# slc25a36a (Solute carrier family 25 member 36-A), Danio rerio

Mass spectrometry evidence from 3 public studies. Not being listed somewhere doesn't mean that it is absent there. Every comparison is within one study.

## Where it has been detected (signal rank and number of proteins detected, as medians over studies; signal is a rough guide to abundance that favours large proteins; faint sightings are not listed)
• embryo	#3600 of 7700 (1 study)
• ventricle	#3400 of 5000 (1 study)
• larva	#3800 of 6000 (1 study)
• atrium	#3700 of 5300 (1 study)